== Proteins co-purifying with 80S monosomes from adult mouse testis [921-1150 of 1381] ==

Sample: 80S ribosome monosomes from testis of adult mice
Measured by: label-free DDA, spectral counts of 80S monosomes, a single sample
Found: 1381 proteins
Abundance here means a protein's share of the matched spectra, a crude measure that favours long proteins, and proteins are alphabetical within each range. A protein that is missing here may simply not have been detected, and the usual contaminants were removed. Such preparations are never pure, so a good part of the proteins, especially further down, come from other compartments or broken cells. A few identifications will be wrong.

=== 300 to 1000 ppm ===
Activator of 90 kDa heat shock protein ATPase homolog 1 (Ahsa1) [Q8BK64]: usual location: cytoplasm and cytosol; Charged multivesicular body protein 2a (Chmp2a) [Q9DB34]: usual location: late endosome membrane and cytoplasm; Ciliary microtubule inner protein 4 (Cimip4) [Q9D9J2]: usual location: cytoplasmic vesicle and secretory vesicle; Probable ATP-dependent RNA helicase DDX6 (Ddx6) [P54823]: usual location: cytoplasm and p-body; Peptidyl-prolyl cis-trans isomerase FKBP3 (Fkbp3) [Q62446]: usual location: nucleus; ATPase GET3 (Get3) [O54984]: usual location: cytoplasm and endoplasmic reticulum; GPI-anchor transamidase component GPAA1 (Gpaa1) [Q9WTK3]: usual location: endoplasmic reticulum; Eukaryotic peptide chain release factor GTP-binding subunit ERF3A (Gspt1) [Q8R050]; Leucine-rich repeat-containing protein 59 (Lrrc59) [Q922Q8]: usual location: microsome membrane and endoplasmic reticulum; MARCKS-related protein (Marcksl1) [P28667]: usual location: cytoplasm and cytoskeleton; Obg-like ATPase 1 (Ola1) [Q9CZ30]: usual location: cytoplasm and nucleus; PHD finger-like domain-containing protein 5A (Phf5a) [P83870]: usual location: nucleus; Peroxiredoxin-6 (Prdx6b) [Q8BG37]; Ran-specific GTPase-activating protein (Ranbp1) [P34022]; Serine protease inhibitor A3K (Serpina3k) [P07759]: usual location: secreted; U2 small nuclear ribonucleoprotein A' (Snrpa1) [P57784]: usual location: nucleus; Tubulin-specific chaperone A (Tbca) [P48428]: usual location: cytoplasm and cytoskeleton; Very-long-chain enoyl-CoA reductase (Tecr) [Q9CY27]: usual location: endoplasmic reticulum; WD repeat-containing protein 18 (Wdr18) [Q4VBE8]: usual location: nucleus and nucleolus.

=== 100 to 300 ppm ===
4-aminobutyrate aminotransferase, mitochondrial (Abat) [P61922]: usual location: mitochondrion; Cholesterol transporter ABCA5 (Abca5) [Q8K448]: usual location: Golgi and lysosome; ATP-binding cassette sub-family B member 6 (Abcb6) [Q9DC29]: usual location: cell membrane and mitochondrion; 3-ketoacyl-CoA thiolase, mitochondrial (Acaa2) [Q8BWT1]: usual location: mitochondrion; Low molecular weight phosphotyrosine protein phosphatase (Acp1) [Q9D358]: usual location: cytoplasm; Long-chain-fatty-acid--CoA ligase 6 (Acsl6) [Q91WC3]: usual location: mitochondrion and peroxisome; Actin-like protein 6A (Actl6a) [Q9Z2N8]: usual location: nucleus; Actin-related protein 2 (Actr2) [P61161]: usual location: cytoplasm and cytoskeleton; Actin-related protein 3 (Actr3) [Q99JY9]: usual location: cytoplasm and cytoskeleton; A disintegrin and metallopeptidase domain 3 (Adam3) [F8VQ03]: usual location: cell membrane; Adam6 protein (Adam6a) [Q32NZ3]; ADP-ribosylhydrolase ARH1 (Adprh) [P54923]; AHNAK nucleoprotein (Ahnak) [E9Q616]; Alpha-2-HS-glycoprotein (Ahsg) [P29699]: usual location: secreted; Aldo-keto reductase family 1, member C-like (Akr1cl) [Q3UXL1]; Aldehyde dehydrogenase X, mitochondrial (Aldh1b1) [Q9CZS1]: usual location: mitochondrion; Aldehyde dehydrogenase family 3 member A2 (Aldh3a2) [P47740]: usual location: membrane and microsome membrane; Anti-Muellerian hormone type-2 receptor (Amhr2) [Q8K592]: usual location: membrane; Annexin A1 (Anxa1) [P10107]: usual location: nucleus and cytoplasm; AP-1 complex subunit mu-1 (Ap1m1) [P35585]: usual location: Golgi and cytoplasmic vesicle; Adipocyte plasma membrane-associated protein (Apmap) [Q9D7N9]: usual location: membrane; ADP-ribosylation factor 1 (Arf1) [P84078]: usual location: Golgi and synapse; E3 ubiquitin-protein ligase ARIH1 (Arih1) [Q9Z1K5]: usual location: cytoplasm and nucleus; ADP-ribosylation factor-like protein 8B (Arl8b) [Q9CQW2]: usual location: late endosome membrane and lysosome; Actin-related protein 2/3 complex subunit 2 (Arpc2) [Q9CVB6]: usual location: cytoplasm and cytoskeleton; Actin-related protein 2/3 complex subunit 4 (Arpc4) [P59999]: usual location: cytoplasm and cytoskeleton; Sodium/potassium-transporting ATPase subunit beta-3 (Atp1b3) [P97370]: usual location: apical cell membrane and basolateral cell membrane; ATP synthase F(1) complex subunit epsilon, mitochondrial (Atp5f1e) [P56382]: usual location: mitochondrion.
ATP synthase peripheral stalk subunit F6, mitochondrial (Atp5pf) [P97450]: usual location: mitochondrion; V-type proton ATPase subunit d 1 (Atp6v0d1) [P51863]: usual location: membrane and lysosome; Ataxin-10 (Atxn10) [P28658]: usual location: cytoplasm and perinuclear region; Ataxin-2 (Atxn2) [O70305]: usual location: cytoplasm; Expressed sequence AU015836 (AU015836) [B1ASY6]; Barrier-to-autointegration factor-like protein (Banf2) [Q8BVR0]: usual location: nucleus and cytoplasm; Bcl-2-associated transcription factor 1 (Bclaf1) [Q8K019]: usual location: cytoplasm and nucleus; Bleomycin hydrolase (Blmh) [Q8R016]: usual location: cytoplasm and cytoplasmic granule; Calcium-binding and coiled-coil domain-containing protein 1 (Calcoco1) [Q8CGU1]: usual location: cytoplasm and nucleus; F-actin-capping protein subunit alpha-2 (Capza2) [P47754]; Caveolae-associated protein 2 (Cavin2) [Q63918]: usual location: cytoplasm and cytosol; Coiled-coil domain-containing protein 39 (Ccdc39) [Q9D5Y1]: usual location: cytoplasm and cytoskeleton; Cyclin-Y-like protein 1 (Ccnyl1) [D3YUJ3]: usual location: cell membrane; Coiled-coil-helix-coiled-coil-helix domain-containing protein 2 (Chchd2) [Q9D1L0]: usual location: nucleus and mitochondrion; Charged multivesicular body protein 3 (Chmp3) [Q9CQ10]: usual location: cytoplasm and cytosol; Chromatin target of PRMT1 protein (Chtop) [Q9CY57]: usual location: nucleus and nucleolus; CDGSH iron-sulfur domain-containing protein 1 (Cisd1) [Q91WS0]: usual location: mitochondrion; Creatine kinase B-type (Ckb) [Q04447]: usual location: cytoplasm and cytosol; Calmin (Clmn) [Q8C5W0]: usual location: membrane and cytoplasm; Cytosolic non-specific dipeptidase (Cndp2) [Q9D1A2]: usual location: cytoplasm; CCR4-NOT transcription complex subunit 1 (Cnot1) [Q6ZQ08]: usual location: cytoplasm and p-body; COP9 signalosome complex subunit 2 (Cops2) [P61202]: usual location: cytoplasm and nucleus; COP9 signalosome complex subunit 5 (Cops5) [O35864]: usual location: cytoplasm and cytosol; COP9 signalosome complex subunit 6 (Cops6) [O88545]: usual location: cytoplasm and nucleus; Carnitine O-acetyltransferase (Crat) [P47934]: usual location: endoplasmic reticulum and peroxisome; Catenin beta-1 (Ctnnb1) [Q02248]: usual location: cytoplasm and nucleus; Cathepsin D (Ctsd) [P18242]: usual location: lysosome and melanosome; Src substrate cortactin (Cttn) [Q60598]: usual location: cytoplasm and cytoskeleton.
Cytochrome b5 type B (Cyb5b) [Q9CQX2]: usual location: mitochondrion; Cytochrome c1, heme protein, mitochondrial (Cyc1) [Q9D0M3]: usual location: mitochondrion; Cytochrome c, testis-specific (Cyct) [P00015]: usual location: mitochondrion; Cysteine-rich perinuclear theca 12 (Cypt12) [Q9DAR6]; DAZ-associated protein 1 (Dazap1) [Q9JII5]: usual location: cytoplasm and nucleus; DDB1- and CUL4-associated factor 7 (Dcaf7) [P61963]: usual location: cytoplasm and nucleus; Dynactin subunit 4 (Dctn4) [Q8CBY8]: usual location: cytoplasm and cytoskeleton; Phospholipase DDHD1 (Ddhd1) [Q80YA3]: usual location: cytoplasm; Probable ATP-dependent RNA helicase DDX23 (Ddx23) [D3Z0M9]; Diablo IAP-binding mitochondrial protein (Diablo) [Q9JIQ3]: usual location: mitochondrion and cytoplasm; Dynein axonemal heavy chain 17 (Dnah17) [Q69Z23]: usual location: cytoplasm and cytoskeleton; DnaJ homolog subfamily B member 11 (Dnajb11) [Q99KV1]: usual location: endoplasmic reticulum; DnaJ homolog subfamily B member 13 (Dnajb13) [Q80Y75]: usual location: cell projection and cilium; Dipeptidyl peptidase 3 (Dpp3) [Q99KK7]: usual location: cytoplasm and cytosol; Dihydropyrimidinase-related protein 4 (Dpysl4) [O35098]: usual location: cytoplasm; Cytoplasmic dynein 1 intermediate chain 2 (Dync1i2) [O88487]: usual location: cytoplasm and cytoskeleton; Delta(3,5)-Delta(2,4)-dienoyl-CoA isomerase, mitochondrial (Ech1) [O35459]: usual location: mitochondrion and peroxisome; Enoyl-CoA hydratase, mitochondrial (Echs1) [Q8BH95]: usual location: mitochondrion; Eukaryotic translation initiation factor 3 subunit M (Eif3m) [Q99JX4]: usual location: cytoplasm; Eukaryotic translation initiation factor 4B (Eif4b) [Q8BGD9]; Eukaryotic translation initiation factor 4H (Eif4h) [Q9WUK2]: usual location: cytoplasm and perinuclear region; Eukaryotic translation initiation factor 5 (Eif5) [P59325]: usual location: cytoplasm; ELAV-like protein 2 (Elavl2) [Q60899]; Elongin-B (Elob) [P62869]: usual location: nucleus; Elongin-C (Eloc) [P83940]: usual location: nucleus; Endoplasmic reticulum metallopeptidase 1 (Ermp1) [Q3UVK0]: usual location: endoplasmic reticulum; Electron transfer flavoprotein subunit alpha, mitochondrial (Etfa) [Q99LC5]: usual location: mitochondrion; Electron transfer flavoprotein subunit beta (Etfb) [Q9DCW4]: usual location: mitochondrion.
Uncharacterized protein FAM241A (Fam241a) [Q9CZL2]: usual location: membrane; Peptidyl-prolyl cis-trans isomerase FKBP2 (Fkbp2) [P45878]: usual location: endoplasmic reticulum; Peptidyl-prolyl cis-trans isomerase FKBP8 (Fkbp8) [O35465]: usual location: mitochondrion; Fragile X messenger ribonucleoprotein 1 (Fmr1) [P35922]: usual location: cytoplasm and cytoplasmic ribonucleoprotein granule; Galactokinase (Galk1) [Q9R0N0]; Glyceraldehyde-3-phosphate dehydrogenase, testis-specific (Gapdhs) [Q64467]: usual location: cytoplasm; Glycine--tRNA ligase (Gars1) [Q9CZD3]: usual location: cytoplasm and mitochondrion; Trifunctional purine biosynthetic protein adenosine-3 (Gart) [Q64737]; Beta-galactosidase-1-like protein 3 (Glb1l3) [A2RSQ1]; Glomulin (Glmn) [Q8BZM1]; Lactoylglutathione lyase (Glo1) [Q9CPU0]; Guanine nucleotide-binding protein G(I)/G(S)/G(T) subunit beta-2 (Gnb2) [P62880]: usual location: cytoplasm and perinuclear region; Guanine nucleotide-binding protein G(I)/G(S)/G(O) subunit gamma-12 (Gng12) [Q9DAS9]: usual location: cell membrane; COP9 signalosome complex subunit 1 (Gps1) [Q99LD4]: usual location: cytoplasm and nucleus; Glutathione S-transferase theta-3 (Gstt3) [Q99L20]: usual location: cytoplasm; Histone H3.3 (H3-3a) [P84244]: usual location: nucleus and chromosome; Histidine--tRNA ligase, cytoplasmic (Hars1) [Q61035]: usual location: cytoplasm; 3-hydroxyisobutyrate dehydrogenase, mitochondrial (Hibadh) [Q99L13]: usual location: mitochondrion; Heterogeneous nuclear ribonucleoprotein A/B (Hnrnpab) [Q99020]: usual location: nucleus and cytoplasm; Protein Hook homolog 1 (Hook1) [Q8BIL5]: usual location: cytoplasm and cytoskeleton; Haptoglobin (Hp) [Q61646]: usual location: secreted; Isopentenyl-diphosphate Delta-isomerase 1 (Idi1) [P58044]: usual location: peroxisome; Intraflagellar transport protein 43 homolog (Ift43) [Q9DA69]: usual location: cytoplasm and cytoskeleton; Inosine triphosphate pyrophosphatase (Itpa) [Q9D892]: usual location: cytoplasm; Kinesin-1 heavy chain (Kif5b) [Q61768]: usual location: cytoplasm and cytoskeleton; Importin subunit alpha-1 (Kpna2) [P52293]: usual location: cytoplasm and nucleus; Galectin-1 (Lgals1) [P16045]: usual location: secreted and extracellular space; Lipase maturation factor 1 (Lmf1) [Q3U3R4]: usual location: endoplasmic reticulum.
Leucine rich repeat containing 37 (Lrrc37) [A2A9H6]; Lymphocyte antigen 6K (Ly6k) [Q9CWP4]: usual location: secreted and cytoplasm; Ly6/PLAUR domain-containing protein 4 (Lypd4) [Q8BVP6]: usual location: cell membrane; MAGE family member B6B1 (Mageb6b2) [A2AHM1]; Epididymis-specific alpha-mannosidase (Man2b2) [O54782]: usual location: secreted; Meiosis-specific coiled-coil domain-containing protein MEIOC (Meioc) [A2AG06]: usual location: cytoplasm and nucleus; Mitochondrial amidoxime reducing component 2 (Mtarc2) [Q922Q1]: usual location: mitochondrion and peroxisome; Myotrophin (Mtpn) [P62774]: usual location: cytoplasm and nucleus; Exosome RNA helicase MTR4 (Mtrex) [Q9CZU3]: usual location: nucleus and nucleoplasm; N-acetyl-D-glucosamine kinase (Nagk) [Q9QZ08]; NADH dehydrogenase [ubiquinone] iron-sulfur protein 2, mitochondrial (Ndufs2) [Q91WD5]: usual location: mitochondrion; NADH dehydrogenase [ubiquinone] flavoprotein 2, mitochondrial (Ndufv2) [Q9D6J6]: usual location: mitochondrion; Ubiquitin-like protein NEDD8 (Nedd8) [P29595]: usual location: nucleus; Glycylpeptide N-tetradecanoyltransferase 2 (Nmt2) [O70311]: usual location: cytoplasm and membrane; Neuroplastin (Nptn) [P97300]: usual location: cell membrane and postsynaptic density; Outer dense fiber protein 1 (Odf1) [Q61999]: usual location: cell projection and cilium; Ubiquitin thioesterase OTUB2 (Otub2) [Q9CQX0]; Polyadenylate-binding protein (Pabpc2) [Q62029]; Phosphatidylethanolamine-binding protein 2 (Pbp2) [Q8VIN1]: usual location: cytoplasm; Protein-L-isoaspartate(D-aspartate) O-methyltransferase (Pcmt1) [P23506]: usual location: cytoplasm and cytosol; Phosphatidylethanolamine-binding protein 4 (Pebp4) [Q9D9G2]: usual location: secreted; Proline-, glutamic acid- and leucine-rich protein 1 (Pelp1) [Q9DBD5]: usual location: nucleus and nucleolus; Peroxisomal membrane protein 11B (Pex11b) [Q9Z210]: usual location: peroxisome; Peroxisomal membrane protein PEX13 (Pex13) [Q9D0K1]: usual location: peroxisome; ATP-dependent 6-phosphofructokinase, muscle type (Pfkm) [P47857]: usual location: cytoplasm and cell projection; Membrane-associated progesterone receptor component 2 (Pgrmc2) [Q80UU9]: usual location: membrane and nucleus; Protein phosphatase 1A (Ppm1a) [P49443]: usual location: nucleus and cytoplasm; Protein phosphatase methylesterase 1 (Ppme1) [Q8BVQ5].
E3 ubiquitin-protein ligase PPP1R11 (Ppp1r11) [Q8K1L5]; Serine/threonine-protein phosphatase 4 regulatory subunit 1 (Ppp4r1) [Q8K2V1]; Serine/threonine-protein phosphatase 6 catalytic subunit (Ppp6c) [Q9CQR6]: usual location: mitochondrion and cytoplasm; Glucosidase 2 subunit beta (Prkcsh) [O08795]: usual location: endoplasmic reticulum; Testisin (Prss21) [Q9JHJ7]: usual location: cell membrane; Serine protease 46 (Prss46) [Q5M8S2]: usual location: membrane; Proteasome subunit beta type-3 (Psmb3) [Q9R1P1]: usual location: cytoplasm and nucleus; Proteasome activator complex subunit 1 (Psme1) [P97371]; Uncharacterized protein C11orf98 homolog (Q9D937); KH domain-containing RNA-binding protein QKI (Qki) [Q9QYS9]: usual location: cytoplasm and nucleus; Ran-binding protein 3 (Ranbp3) [Q9CT10]: usual location: cytoplasm and nucleus; Ran-binding protein 9 (Ranbp9) [P69566]: usual location: cytoplasm and cell membrane; RNA-binding motif, single-stranded-interacting protein 1 (Rbms1) [Q91W59]: usual location: nucleus; E3 ubiquitin-protein ligase RBX1 (Rbx1) [P62878]: usual location: cytoplasm and nucleus; Radixin (Rdx) [P26043]: usual location: cell membrane and cytoplasm; Transforming protein RhoA (Rhoa) [Q9QUI0]: usual location: cell membrane and cytoplasm; Ribonuclease inhibitor (Rnh1) [Q91VI7]: usual location: cytoplasm and nucleus; Ribosomal protein eL22-like 1 (Rpl22l1) [Q9D7S7]; Small ribosomal subunit protein eS27-like (Rps27l) [Q6ZWY3]; Radial spoke head protein 6 homolog A (Rsph6a) [Q8CDR2]: usual location: cytoplasm and cytoskeleton; Sterol carrier protein 2 (Scp2) [P32020]: usual location: cytoplasm and peroxisome; Protein SDA1 homolog (Sdad1) [Q80UZ2]: usual location: nucleus and nucleolus; SEC23-interacting protein (Sec23ip) [Q6NZC7]: usual location: cytoplasmic vesicle and copii-coated vesicle membrane; Protein transport protein Sec61 subunit alpha isoform 1 (Sec61a1) [P61620]: usual location: endoplasmic reticulum; Protein transport protein Sec61 subunit beta (Sec61b) [Q9CQS8]: usual location: endoplasmic reticulum; Septin-2 (Septin2) [P42208]: usual location: cytoplasm and cytoskeleton; Alpha-1-antitrypsin 1-4 (Serpina1d) [Q00897]: usual location: secreted; Splicing factor 3A subunit 2 (Sf3a2) [Q62203]: usual location: nucleus.
Small glutamine-rich tetratricopeptide repeat-containing protein alpha (Sgta) [Q8BJU0]: usual location: cytoplasm and nucleus; Monocarboxylate transporter 1 (Slc16a1) [P53986]: usual location: cell membrane and basolateral cell membrane; Sperm mitochondrial-associated cysteine-rich protein (Smcp) [P15265]: usual location: cytoplasm and mitochondrion; U1 small nuclear ribonucleoprotein A (Snrpa) [Q62189]: usual location: nucleus; Small nuclear ribonucleoprotein F (Snrpf) [P62307]: usual location: cytoplasm and cytosol; Sperm surface protein Sp17 (Spa17) [Q62252]: usual location: membrane; Sperm acrosome membrane-associated protein 1 (Spaca1) [Q9DA48]: usual location: cytoplasmic vesicle and secretory vesicle; Signal peptidase complex subunit 3 (Spcs3) [Q6ZWQ7]: usual location: endoplasmic reticulum; Afadin- and alpha-actinin-binding protein (Ssx2ip) [Q8VC66]: usual location: cell junction and adherens junction; Serine/threonine-protein kinase 31 (Stk31) [Q99MW1]; Stomatin (Stom) [P54116]: usual location: cell membrane and cytoplasm; Small ubiquitin-related modifier 2 (Sumo2) [P61957]: usual location: nucleus and pml body; E3 ubiquitin-protein ligase synoviolin (Syvn1) [Q9DBY1]: usual location: endoplasmic reticulum; TAR DNA-binding protein 43 (Tardbp) [Q921F2]: usual location: nucleus and cytoplasm; Tubulin-folding cofactor B (Tbcb) [Q9D1E6]: usual location: cytoplasm and cytoskeleton; Transferrin receptor protein 1 (Tfrc) [Q62351]: usual location: cell membrane and melanosome; THO complex subunit 1 (Thoc1) [Q8R3N6]: usual location: nucleus and nucleoplasm; Talin-1 (Tln1) [P26039]: usual location: cell projection and ruffle membrane; Dolichyl-diphosphooligosaccharide--protein glycosyltransferase subunit TMEM258 (Tmem258) [P61166]: usual location: membrane and endoplasmic reticulum; Novel acetylcholine receptor chaperone (Tmem35a) [Q9D328]: usual location: peroxisome and cytoplasmic vesicle; Tropomodulin-2 (Tmod2) [Q9JKK7]: usual location: cytoplasm and cytoskeleton; Thymosin beta-10 (Tmsb10) [Q6ZWY8]: usual location: cytoplasm and cytoskeleton; Thymosin beta (Tmsb15b1) [A2AF33]; Thioredoxin-related transmembrane protein 4 (Tmx4) [Q8C0L0]: usual location: nucleus and endoplasmic reticulum; Toll-interacting protein (Tollip) [Q9QZ06]: usual location: cytoplasm and endosome; Tubulin polymerization-promoting protein family member 2 (Tppp2) [Q0P5Y3]: usual location: cytoplasm and cytosol; Translationally-controlled tumor protein (Tpt1) [P63028]: usual location: cytoplasm; Trafficking protein particle complex subunit 3 (Trappc3) [O55013]: usual location: Golgi and endoplasmic reticulum.
tRNA methyltransferase 10 homolog A (Trmt10a) [Q8C1Z8]: usual location: nucleus and nucleolus; Translin (Tsn) [Q62348]: usual location: cytoplasm and nucleus; Tubulin alpha-8 chain (Tuba8) [Q9JJZ2]: usual location: cytoplasm and cytoskeleton; Thioredoxin (Txn) [P10639]: usual location: nucleus and cytoplasm; Thioredoxin domain-containing protein 2 (Txndc2) [Q6P902]: usual location: cytoplasm; Ubiquitin-like modifier-activating enzyme 6 (Uba6) [Q8C7R4]; Ubiquitin-associated domain-containing protein 2 (Ubac2) [Q8R1K1]: usual location: endoplasmic reticulum; Ubiquitin-conjugating enzyme E2 K (Ube2k) [P61087]: usual location: cytoplasm; Cytochrome b-c1 complex subunit 7 (Uqcrb) [Q9D855]: usual location: mitochondrion; Cytochrome b-c1 complex subunit 8 (Uqcrq) [Q9CQ69]: usual location: mitochondrion; Vesicle-associated membrane protein 3 (Vamp3) [P63024]: usual location: early endosome membrane and recycling endosome membrane; Vacuolar protein sorting-associated protein 29 (Vps29) [Q9QZ88]: usual location: cytoplasm and membrane; WD repeat-containing protein 19 (Wdr19) [Q3UGF1]: usual location: cell projection and cilium; Zona pellucida-binding protein 1 (Zpbp) [Q62522]: usual location: cytoplasmic vesicle and secretory vesicle; Centromere/kinetochore protein zw10 homolog (Zw10) [O54692]: usual location: cytoplasm and endoplasmic reticulum.